DG 16:0_20:2

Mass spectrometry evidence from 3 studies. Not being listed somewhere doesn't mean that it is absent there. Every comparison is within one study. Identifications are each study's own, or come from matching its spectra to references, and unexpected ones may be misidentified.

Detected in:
- tongue (Homo sapiens) [1 study]
- testis (Mus musculus) [1 study]
- liver (Mus musculus) [1 study]
- liver tumor (Mus musculus) [1 study]